# Ncaph Condensin complex subunit 2, Mus musculus

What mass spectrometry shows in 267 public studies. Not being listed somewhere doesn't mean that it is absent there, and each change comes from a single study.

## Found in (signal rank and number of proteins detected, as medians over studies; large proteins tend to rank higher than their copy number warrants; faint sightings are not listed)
- RAW264.7 cells (Mus musculus with Streptococcus suis): #420 of 2800 (1 study)
- lymph node T cells: #720 of 7000 (1 study)
- ML-1 cells: #760 of 7000 (1 study)
- MH22a cells: #740 of 6300 (1 study)
- Th2 cells: #790 of 7200 (2 studies, 640 to 930)
- B16 cells: #720 of 5600 (1 study)
- B16-F10 cells: #840 of 7400 (1 study)
- activated splenocytes: #710 of 5000 (1 study)
- bone marrow pro/pre-B cells: #640 of 4200 (1 study)
- spinal cord neural stem cells: #740 of 5400 (1 study)
- retinal progenitor cells: #750 of 4700 (1 study)
- embryo head: #990 of 7400 (1 study)
- posterior presomitic mesoderm: #1100 of 7400 (1 study)
- MutuDC cells: #1000 of 6400 (1 study)
- cytotoxic T cells: #1000 of 6600 (5 studies, 860 to 1100)
- reticulocytes: #590 of 2000 (1 study)
- somites: #1200 of 7500 (1 study)
- anterior presomitic mesoderm: #1200 of 7500 (1 study)
- Ba/F3 cells: #950 of 4900 (3 studies, 760 to 1600)
- E0771 cells: #1100 of 6000 (1 study)
- LLC cells: #1000 of 5500 (1 study)
- head: #1100 of 5800 (1 study)
- bone marrow inflammatory monocytes: #1200 of 6700 (1 study)
- NSC-34 cells: #1200 of 6300 (1 study)
- AML cells: #1100 of 5600 (1 study)
- neocortex: #1100 of 5100 (1 study)
- pancreatic epithelial cells: #1100 of 5400 (1 study)
- tendon: #730 of 2300 (1 study)
- blood progenitor cells: #1400 of 8300 (1 study)
- spermatogonia: #1200 of 5900 (2 studies, 450 to 1900)
- mammary tumor cells: #820 of 2700 (1 study)
- N9 microglia: #1300 of 6300 (1 study)
- mIMCD-3 cells: #1100 of 5100 (2 studies)
- T cells: #1300 of 6100 (3 studies, 1200 to 1900)
- embryonic fibroblasts: #1300 of 6400 (21 studies, middle half 1000 to 2100)
- T-cell blasts: #1100 of 4100 (1 study)
- MPC3 cells: #840 of 2500 (1 study)
- CLU177 cells: #1100 of 4100 (1 study)
- bone marrow-derived macrophages (Mus musculus with Mycobacterium avium): #800 of 2100 (1 study)
- Pfa1 cells: #1100 of 4100 (1 study)
- fibroblasts: #1400 of 6400 (2 studies, 590 to 2300)
- B cells: #1600 of 7500 (1 study)
- CD8+ T cells: #1500 of 6600 (13 studies, middle half 1200 to 1800)
- lung tumor: #1200 of 4400 (1 study)
- embryonic stem cells: #1300 of 5000 (25 studies, middle half 1100 to 1900)
- bone marrow-derived macrophages: #1500 of 6100 (7 studies, 540 to 4000)
- pancreatic cancer organoids: #1400 of 5100 (1 study)
- Th17 cells: #1300 of 4600 (2 studies, 980 to 1600)
- CD4+ T cells: #1600 of 6600 (6 studies, 1100 to 3800)
- muscle satellite cells: #1000 of 2700 (1 study)
- spinal cord stem cell cultures: #1800 of 7700 (1 study)
- oocytes: #1200 of 3700 (1 study)
- bone marrow neutrophils: #1300 of 3800 (2 studies, 840 to 1700)
- gastruloids: #1400 of 5000 (1 study)
- bEnd.3 cells: #1500 of 5300 (2 studies, 690 to 2300)
- bone marrow monocytes: #1300 of 4100 (1 study)
- Hoxb8 progenitor cells: #1500 of 4800 (1 study)
- neural stem cells: #1400 of 4000 (3 studies, 1000 to 1800)
- hematopoietic progenitor cells: #1700 of 6600 (1 study)
- MEF cells: #1600 of 5100 (1 study)
- pancreatic cancer cells: #1800 of 7100 (1 study)
- IMG microglial cells: #1900 of 7700 (2 studies, 1500 to 2400)
- tail tendon: #1100 of 2300 (1 study)
- pre-B cells: #1200 of 3000 (2 studies, 1000 to 1400)
- GT1-7 cells: #1400 of 3700 (1 study)
- thymus: #2000 of 7800 (3 studies, 840 to 2300)
- colon epithelial cells: #1900 of 6800 (3 studies, 1400 to 4100)
- Hoxb8-FL cells: #1200 of 2600 (1 study)
- preCFU-E bone marrow progenitors: #1500 of 4400 (1 study)
- muscle stem cells: #1900 of 6900 (1 study)
- lung tumor-derived cells: #980 of 1800 (1 study)
- mast cells: #1900 of 6600 (1 study)
- C2C12 cells: #1800 of 6100 (2 studies, 1500 to 2100)
- lineage-negative bone marrow cells: #1500 of 4000 (1 study)
- CGR8 cells: #1900 of 6000 (1 study)
- Neuro-2a cells: #2100 of 7200 (2 studies, 1800 to 2400)
- LM3 cells: #1900 of 5800 (1 study)
- CT26 cells: #1100 of 2100 (1 study)
- preMegE bone marrow progenitors: #1600 of 4200 (1 study)
- activated T cells: #1200 of 2300 (1 study)
- immortalized macrophages: #1800 of 4900 (1 study)
- lung adenocarcinoma cells: #1900 of 5500 (1 study)
- Pfa1 embryonic fibroblasts: #1100 of 1900 (1 study)
- kidney medullary cells: #1700 of 4200 (1 study)
- leukemia stem cells: #2000 of 6100 (2 studies, 1700 to 2400)
- RIL-175 cells: #1100 of 1900 (1 study)
- bone marrow: #2100 of 6200 (3 studies, 1500 to 2400)
- spermatocytes: #2200 of 7000 (1 study)
- immortalized bone marrow-derived macrophages: #1900 of 5100 (3 studies, 1500 to 2200)
- iKras PDAC cells: #1900 of 5100 (1 study)
- NIH-3T3 cells: #2000 of 5300 (6 studies, 1500 to 2600)
- embryonic cerebral cortex: #2100 of 6200 (2 studies, 1500 to 2800)
- neuroblastoma tumor: #2500 of 8200 (2 studies, 2000 to 3000)
- pluripotent stem cells: #2300 of 7000 (1 study)
- spinal cord macrophages: #2500 of 8400 (1 study)
- pelvis: #2200 of 6100 (1 study)
- embryo: #2100 of 5400 (2 studies, 1400 to 2700)
- late 2-cell embryo: #2000 of 5200 (2 studies, 1500 to 2600)
- γδT17 cells: #2200 of 6100 (1 study)
- femur: #2300 of 6200 (1 study)
- Hoxb8-derived neutrophils: #1800 of 3900 (1 study)
- hepatoma cells: #2700 of 8600 (1 study)
- forearm bone: #2400 of 6400 (1 study)
- MII oocytes: #2200 of 5200 (2 studies, 2000 to 2300)
- tenocytes: #2400 of 6200 (1 study)
- spleen: #2600 of 7500 (9 studies, middle half 1900 to 3000)
- late 1-cell embryo: #2200 of 5200 (2 studies, 1900 to 2500)
- blood basophils: #1900 of 3700 (1 study)
- lymph node fibroblastic reticular cells: #1600 of 2800 (1 study)
- cortical neurons: #2200 of 4900 (3 studies, 1700 to 2900)
- skin fibroblasts: #2300 of 5400 (1 study)
- J774A.1 cells: #2500 of 5900 (1 study)
- blastocyst: #2300 of 5100 (2 studies, 2100 to 2600)
- blood myeloid cells: #2500 of 6000 (1 study)
- cortical astrocytes: #2700 of 6500 (1 study)
- BV-2 cells: #2600 of 6200 (3 studies, 2000 to 2800)
- RAW264.7 cells: #2400 of 5300 (3 studies, 2000 to 2600)
- induced regulatory T cells: #2100 of 3800 (1 study)
- small cell lung cancer cells: #2600 of 5700 (1 study)
- MIN6 cells: #2600 of 5600 (2 studies, 1300 to 3800)
- intestinal organoids: #2500 of 5300 (2 studies, 1800 to 3200)
- Hepa 1-6 cells: #2700 of 6100 (2 studies, 2600 to 2800)
- primary myoblasts: #2500 of 5000 (2 studies, 2400 to 2600)
- BMA3.1A7 cells: #2600 of 5500 (1 study)
- full-grown oocytes: #2100 of 3400 (1 study)
- back skin: #2200 of 3600 (1 study)
- inhibitory forebrain neurons: #2400 of 3800 (1 study)
- colon epithelium (Mus musculus with Citrobacter rodentium): #3200 of 6300 (1 study)
- cardiac outflow tract: #3300 of 6200 (1 study)
- colon (Mus musculus with Citrobacter rodentium): #3000 of 4700 (1 study)
- ovary: #3600 of 6900 (2 studies, 3300 to 3900)
- Hoxb8-derived macrophages: #3100 of 5100 (2 studies, 3000 to 3300)
- round spermatids: #3400 of 6100 (2 studies, 3300 to 3600)
- jejunum: #3800 of 7600 (2 studies, 3200 to 4500)
- testis: #4100 of 8400 (3 studies, 2300 to 4400)
- cancer-associated fibroblasts: #3400 of 5500 (1 study)
- spleen B cells: #3600 of 5900 (2 studies, 3100 to 4100)
- cortical neurons (Mus musculus with West Nile virus): #3300 of 4800 (1 study)
- intestine: #3800 of 6000 (2 studies, 2800 to 4700)
- preosteoclasts: #3800 of 5600 (1 study)
- lung: #4000 of 6200 (4 studies, 1700 to 5400)
- colon: #5400 of 8800 (3 studies, 4800 to 5500)

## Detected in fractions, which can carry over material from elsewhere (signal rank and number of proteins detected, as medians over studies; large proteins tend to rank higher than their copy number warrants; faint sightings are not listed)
- embryonic stem cells, mitotic chromosomes: #150 of 3100 (1 study)
- embryonic fibroblasts, chromatin gradient fraction 3: #87 of 990 (1 study)
- embryonic fibroblasts, chromatin gradient fraction 4: #150 of 1900 (1 study)
- embryonic fibroblasts, chromatin gradient fraction 2: #160 of 1900 (1 study)
- stem cells, chromatin: #760 of 4600 (1 study)
- early differentiated embryonic stem cells, chromatin: #770 of 4200 (1 study)
- embryonic stem cells, nuclear extract: #820 of 3800 (1 study)
- E0771 LM2 cells, plasma membrane: #800 of 3300 (1 study)
- bone marrow, cytoplasm: #1200 of 8000 (1 study)
- C2C12 cells, cytoplasm: #1200 of 6900 (1 study)
- pancreas, soluble fraction: #890 of 4000 (1 study)
- epiblast stem cells, chromatin: #900 of 4000 (1 study)
- embryonic stem cells, nucleus: #1000 of 4900 (2 studies, 560 to 1500)
- embryonic stem cells, chromatin: #930 of 3500 (3 studies, 900 to 1000)
- mesothelial cells, cytosol: #1100 of 4200 (1 study)
- pluripotent stem cells, chromatin: #1400 of 5600 (1 study)
- C2C12 cells, nucleus: #1500 of 5800 (1 study)

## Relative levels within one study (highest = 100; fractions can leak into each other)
- thymus 100, spleen 1
- BV-2 cells 100, microglia 1
- spleen 100, bone marrow 95, small intestine 34, large intestine 23, down to lung 16
- fractions of neural stem cells: cytosol 100, whole 61, nucleus 47

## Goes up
- LPS + IL-4 stimulation vs naive, in primary B cells from mouse lymph nodes, activated in culture: 6.8× (n=3)
- activated vs naive, in primary B cells from mouse lymph nodes: quantified only in Activated control (n=3)
- LPS and IL-4 (24 h) vs naive, in CD19+ B cells sorted from lymph nodes of adult C57BL/6 mice: quantified only in LPS + IL-4 (n=3)
- anti-CD40 (40 h) vs naive, in B cells purified from lymph nodes of adult C57BL/6 mice: quantified only in CD40 (n=3)
- anti-CD40 + IL-4 (40 h) vs naive, in B cells purified from lymph nodes of adult C57BL/6 mice: quantified only in CD40 + IL-4 (n=3)
- anti-IgM (40 h) vs naive, in B cells purified from lymph nodes of adult C57BL/6 mice: quantified only in IgM (n=3)
- anti-IgM + anti-CD40 (40 h) vs naive, in B cells purified from lymph nodes of adult C57BL/6 mice: quantified only in IgM + CD40 (n=3); this study has 2 more such comparisons
- blastocyst vs full-grown oocyte, in blastocysts from C57BL/6J female x PWK/PhJ male mice, cultured in vitro from 8-cell embryos vs full-grown oocytes of C57BL/6J female mice: 1.8× (n=2)
- CD3/CD28 stimulation for 48 h vs not stimulated, Foxk1 knockout, in CD8+ T cells from wild-type mice: 12× (n=4)
- DSS colitis day 10 vs healthy, in decellularized extracellular matrix of colon from mice: 3.3× (n=5)
- wild-type C. rodentium-attached cells (6 dpi) vs uninfected, in EpCAM+ colonic epithelial cells sorted from distal colon of C57BL/6 mice: 2× (n=3)
- CRM12 C. rodentium-attached cells (6 dpi) vs uninfected, in EpCAM+ colonic epithelial cells sorted from distal colon of C57BL/6 mice: 1.7× (n=3)
- extracellular lipid IVa vs extracellular Kdo2-lipid A (1 ng/mL, 24 h), in immortalized bone-marrow-derived macrophages from mice: 1.7× (n=3)
- wild-type Citrobacter rodentium infection vs uninfected, in intestinal epithelial cells isolated from the colon of mice: 2.2× (n=2)
- postnatal day 5 vs day 2, in oocytes isolated from mouse ovaries: 1.6× (n=6)
- postnatal day 15 vs day 10, in oocytes isolated from mouse ovaries: 3.1× (n=6)
- Ube2h conditional knockout vs wild type, in sorted blood reticulocytes of mice: 1.4× (n=3)
- Ube2h conditional knockout (Vav1-Cre) vs wild type, in sorted blood reticulocytes of mice: 1.4× (n=3)
- Maea conditional knockout (Vav1-Cre) vs wild type, in sorted blood reticulocytes of mice: 1.6× (n=2)
- spared nerve injury vs sham surgery, 14 days after, in sciatic nerve of 4-week-old female mice: quantified only in female 4w SNI d14 (n=5)
- activated (CD11a-positive) vs control (CD11a-negative) CD4+ T cells, in P2rx7 knockout mice, in flow-sorted splenic CD4+ T cells from Plasmodium chabaudi-infected mice at day 6 of infection: quantified only in P2rx7-/- activated (n=3)
- high-fat diet vs control diet, in subcutaneous white adipose tissue of adult male C57BL/6 mice: 1.9× (n=6)
- high-fat diet in low responders vs control diet, in subcutaneous white adipose tissue of adult male C57BL/6 mice: 2.5× (n=5)

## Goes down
- Eif4a1 knockout vs wild type, in splenic B cells from Cd23-cre mice activated for 24 h on CD40L-expressing feeder cells with IL-4: 2.6× (n=3)
- Myc knockout vs control, in splenic follicular B cells from mice, sorted and activated in culture with anti-IgM and IL-4 for 24 h: 2.5× (n=3)
- rapamycin vs no rapamycin, both with anti-IgM + anti-CD40 + IL-4, in primary B cells from mouse lymph nodes, activated in culture: 5.2× (n=3)
- MYCi361 vs untreated, both activated, in primary B cells from mouse lymph nodes: 4× (n=3)
- Compound 27 Elovl1 inhibitor (7 days) vs vehicle, in membrane fraction of bone marrow cells from INR leukemic mice co-cultured with bone marrow endothelial cells: 1.7× (n=3)
- CD3/CD28 activation for 24 h vs non-stimulated, empty vector, in primary CD4+ T cells from mice transduced with an empty vector: 1.6× (n=4)
- CD3/CD28 activation for 48 h vs non-stimulated, empty vector, in primary CD4+ T cells from mice transduced with an empty vector: 1.9× (n=4)
- CYLD-deficient vs wild-type, day 3 of reprogramming, in mouse embryonic fibroblasts and early iPSC colonies during reprogramming with Yamanaka factors: 1.7× (n=3)
- differentiated enterocyte-like state (Wnt inhibition with IWP-2) vs crypt-like state (Wnt stimulation with CHIR99021), in mini-gut organoids grown from mouse Lgr5+ intestinal stem cells in Matrigel: 4.2× (n=3)
- differentiated (Wnt inhibition, IWP-2) vs crypt-like (Wnt stimulation, CHIR99021), in mini-gut organoids grown in Matrigel from mouse Lgr5+ intestinal stem cells: 4.3× (n=3)
- cisplatin-treated repopulating lesions vs vehicle-treated central lesions, in microdissected small cell lung cancer tumor areas from formalin-fixed lungs of RPF genetically engineered mice: 6.6× (n=4)
- cisplatin-treated alveolar lesions vs vehicle-treated central lesions, in microdissected small cell lung cancer tumor areas from formalin-fixed lungs of RPF genetically engineered mice: 9.6× (n=3)
- IgE and IL-33 vs untreated, in cultured primary mouse mast cells: 1.8× (n=4)
- IgE, IL-4 and IL-33 vs untreated, in cultured primary mouse mast cells: 1.9× (n=4)
- Ndufs4 knockout vs non-targeting control, in allograft tumors of mouse melanoma cells grown in C57BL/6 mice: 2.8× (n=4)
- 4F mini-oocytes (day 21) vs in vivo fully grown oocytes, in oocyte-like cells (mini-oocytes) induced in culture from mouse embryonic stem cells vs fully grown oocytes collected from ovaries of mice: 1.9× (n=3)
- E15.5 vs E14, in neocortex lysate of CD-1 mice: 3× (n=3)
- P0 vs E17, in neocortex lysate of CD-1 mice: 5× (n=3)
- E17 vs E15.5, in polysome fraction from neocortex of CD-1 mice: 2.7× (n=3)
- ERK inhibitor (24 h) vs DMSO, in primary myoblasts isolated from mouse gastrocnemius muscle and expanded in culture: 3.2× (n=3)
- zygotene vs leptotene spermatocytes, in sorted male germ cells from mouse testis: 2.4× (n=3)
- early diplotene vs late pachytene spermatocytes, in sorted male germ cells from mouse testis: 2× (n=3)
- 4 weeks vs 1 week of age, in spleen of C57BL/6J mice: 2.3× (n=10)
- 8 weeks vs 4 weeks of age, in spleen of C57BL/6J mice: 2× (n=10)
- fluvastatin pre-treatment vs none, both LPS + IL-4 in normal medium, in splenic B cells from adult C57BL/6J mice: 1.7× (n=4)
- fluvastatin pre-treatment vs none, both LPS + IL-4 in cholesterol-free medium, in splenic B cells from adult C57BL/6J mice: 2.5× (n=4)

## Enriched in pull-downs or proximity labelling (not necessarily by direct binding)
- flow-sorted mitotic chromosomes vs mitotic lysate pellet, in mitotic lysate pellet of metaphase-arrested mouse E14Tg2a embryonic stem cells: 8.4× (n=3)

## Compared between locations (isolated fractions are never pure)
- nucleus vs cytosol, in mouse neural stem cells: 2× lower (n=4)
- pDC vs cDC1, in Mus musculus: 4.6× lower (n=4)
- pDC vs cDC2, in Mus musculus: 3.8× lower (n=4)
- exosomes vs parental cell lysate, in Mus musculus T-cell blasts: 1.9× lower (n=3)
- exosomes vs parental cell lysate, in Mus musculus T-cell blasts: 2.1× lower (n=3)
- thymus vs spleen, in Mus musculus: 100× higher (n=3)

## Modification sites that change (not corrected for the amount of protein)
- S12 phosphorylation (Q8C156): cisplatin (5 µM, 4 h) vs untreated, in mouse embryonic stem cells grown in SILAC medium: 1.6× lower (n=6)
- S191 phosphorylation (Q8C156): JAK2 V617F vs wild-type JAK2, both untreated, in mouse Ba/F3 pro-B cells expressing JAK2: 2.3× higher (n=4)
- S191 phosphorylation (Q8C156): Ybx1 shRNA knockdown vs non-targeting shRNA, in mouse Ba/F3 pro-B cells expressing JAK2 V617F: 1.7× higher (n=4)
- S191 phosphorylation (Q8C156): day 3 vs day 1 after plating, Erk1 R84H, in mouse NIH3T3 cell clones stably expressing human Erk1: 3.4× higher (n=3)
- S25 phosphorylation (Q8C156): ruxolitinib and EPO vs EPO alone, wild-type JAK2, in mouse Ba/F3 pro-B cells expressing JAK2: 4.3× lower (n=4)
- S25 phosphorylation (Q8C156): quizartinib (24 h) vs untreated, in mouse Ba/F3 cells expressing FLT3-ITD with the insertion in the juxtamembrane domain: 2.3× lower (n=4)
- S25 phosphorylation (Q8C156): quizartinib (24 h) vs untreated, in mouse Ba/F3 cells expressing FLT3-ITD with the insertion in the tyrosine kinase domain: 2.6× lower (n=4)
- S25 phosphorylation (Q8C156): etoposide (0.5 µM, 4 h) vs untreated, in mouse embryonic stem cells grown in SILAC medium: 3.1× lower (n=2)
- S25 phosphorylation (Q8C156): day 3 vs day 1 after plating, wild-type Erk1, in mouse NIH3T3 cell clones stably expressing human Erk1: 2.3× lower (n=3)
- S25 phosphorylation (Q8C156): day 3 vs day 1 after plating, Erk1 R84H, in mouse NIH3T3 cell clones stably expressing human Erk1: 4.5× lower (n=3)
- S25 phosphorylation (Q8C156): BVD-523 vs no inhibitor, Erk1 R84S, day 3, in mouse NIH3T3 cell clones stably expressing human Erk1: 2.4× lower (n=3)
- S595 phosphorylation (Q8C156): Ybx1 shRNA knockdown vs non-targeting shRNA, in mouse Ba/F3 pro-B cells expressing JAK2 V617F: 1.7× higher (n=4)
- S662 phosphorylation (Q8C156): JAK2 V617F vs wild-type JAK2, both untreated, in mouse Ba/F3 pro-B cells expressing JAK2: 3.1× higher (n=4)
- S78 phosphorylation (Q8C156): Ybx1 shRNA knockdown vs non-targeting shRNA, in mouse Ba/F3 pro-B cells expressing JAK2 V617F: 3.1× higher (n=4)
- S83 phosphorylation (Q8C156): TNF vs untreated, both insulin-stimulated, in mouse 3T3-L1 adipocytes differentiated in culture: 4.8× higher (n=4)
- S83 phosphorylation (Q8C156): TNF vs untreated, both unstimulated, in mouse 3T3-L1 adipocytes differentiated in culture: 4.5× higher (n=4)
- S83 phosphorylation (Q8C156): MEK inhibitor vs DMSO, in mouse Ba/F3 pro-B cells expressing JAK2 V617F: 2.1× higher (n=4)
- S83 phosphorylation (Q8C156): HBSS starvation (1 h) vs fed DMEM, in ULK1-re-expressing cells, in ULK1/ULK2 double knockout mouse embryonic fibroblasts: 1.5× higher (n=5)
- S83 phosphorylation (Q8C156): etoposide (0.5 µM, 4 h) vs untreated, in mouse embryonic stem cells grown in SILAC medium: 2.2× lower (n=2)
- T182 phosphorylation (Q8C156): HBSS starvation (1 h) vs fed DMEM, in ULK1-re-expressing cells, in ULK1/ULK2 double knockout mouse embryonic fibroblasts: 1.6× higher (n=5)
- T43 phosphorylation (Q8C156): JAK2 V617F vs wild-type JAK2, both untreated, in mouse Ba/F3 pro-B cells expressing JAK2: 2.1× higher (n=4)
- T43 phosphorylation (Q8C156): ruxolitinib and EPO vs EPO alone, wild-type JAK2, in mouse Ba/F3 pro-B cells expressing JAK2: 1.6× lower (n=4)
- T43 phosphorylation (Q8C156): Ybx1 shRNA knockdown vs non-targeting shRNA, in mouse Ba/F3 pro-B cells expressing JAK2 V617F: 1.5× higher (n=4)
- T43 phosphorylation (Q8C156): HBSS starvation (1 h) vs fed DMEM, in ULK1-re-expressing cells, in ULK1/ULK2 double knockout mouse embryonic fibroblasts: 1.9× lower (n=5)
- T46 phosphorylation (Q8C156): JAK2 V617F vs wild-type JAK2, both untreated, in mouse Ba/F3 pro-B cells expressing JAK2: 1.6× higher (n=4)
- T46 phosphorylation (Q8C156): ruxolitinib and EPO vs EPO alone, wild-type JAK2, in mouse Ba/F3 pro-B cells expressing JAK2: 2.5× lower (n=4)